Right atrium of male C57BL/6J mice: 20-month-old versus 3-month-old

Perfused hearts from young (3 months) and old (20 months) male C57BL/6J mice were dissected into anatomical regions, and the right atrium was analysed by label-free data-independent acquisition proteomics. The comparison identifies right atrial proteins that differ with age. Serpina3k is a mouse serine protease inhibitor of the serpin A3 family.

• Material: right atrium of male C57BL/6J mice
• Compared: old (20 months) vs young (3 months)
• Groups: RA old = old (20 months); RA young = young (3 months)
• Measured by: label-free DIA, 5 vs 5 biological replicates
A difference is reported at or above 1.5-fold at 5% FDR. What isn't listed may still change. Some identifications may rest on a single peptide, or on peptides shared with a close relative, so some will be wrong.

Of 5466 proteins tested, 21 were higher and 6 lower in “RA old” than in “RA young”.

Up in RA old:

| gene | protein name | fold | q |
| --- | --- | --- | --- |
| A1bg | Alpha-1B-glycoprotein | 43-fold | 2e-05 |
| Ighm | Immunoglobulin heavy constant mu | 8.7-fold | 0.04 |
| P18528 | Ig heavy chain V region 6.96 | 3.1-fold | 0.05 |
| Ppt1 | Palmitoyl-protein thioesterase 1 | 2.5-fold | 0.001 |
| Ctsf | Cathepsin F | 2.5-fold | 0.001 |
| Cilp2 | Cartilage intermediate layer protein 2 | 2.3-fold | 0.04 |
| Ambp | Protein AMBP | 2.2-fold | 0.03 |
| C5 | Complement C5 | 1.9-fold | 0.04 |
| Pltp | Phospholipid transfer protein | 1.9-fold | 0.01 |
| Abat | 4-aminobutyrate aminotransferase, mitochondrial | 1.8-fold | 0.01 |
| Asah1 | Acid ceramidase | 1.8-fold | 0.008 |
| Creg1 | Protein CREG1 | 1.8-fold | 0.05 |
| Akr1c13 | Aldo-keto reductase family 1 member C13 | 1.7-fold | 0.03 |
| Prune2 | Protein prune homolog 2 | 1.7-fold | 0.03 |
| Sp110 | Sp110 nuclear body protein | 1.7-fold | 0.05 |
| Angptl2 | Angiopoietin-related protein 2 | 1.7-fold | 0.02 |
| Hexb | Beta-hexosaminidase subunit beta | 1.6-fold | 0.04 |
| Ppm1f | Protein phosphatase 1F | 1.6-fold | 0.02 |
| Lipa | Lysosomal acid lipase/cholesteryl ester hydrolase | 1.6-fold | 0.04 |
| Ifi204 | Interferon-activable protein 204 | 1.6-fold | 0.04 |
| Naga | Alpha-N-acetylgalactosaminidase | 1.5-fold | 0.03 |

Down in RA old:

| symbol | protein name | fold | q |
| --- | --- | --- | --- |
| H1-5 | Histone H1.5 | 2.1-fold | 0.02 |
| Serpina3k | Serine protease inhibitor A3K | 2.1-fold | 0.02 |
| Srrm1 | Serine/arginine repetitive matrix protein 1 | 2-fold | 0.007 |
| Ide | Insulin-degrading enzyme | 2-fold | 0.008 |
| Arglu1 | Arginine and glutamate-rich protein 1 | 1.9-fold | 0.004 |
| Tmem35a | Novel acetylcholine receptor chaperone | 1.6-fold | 0.004 |

Lysosomal hydrolases are a recurring theme among the proteins higher in old atria, including cathepsin F, beta-hexosaminidase B, lysosomal acid lipase, alpha-N-acetylgalactosaminidase and acid ceramidase. Immunoglobulin mu heavy chain rises strongly, in line with the accumulation of antibody-producing cells and circulating immunoglobulin with age. Plasma proteins such as alpha-1B-glycoprotein, AMBP and complement C5 are also higher, and part of their signal may come from residual blood in the tissue.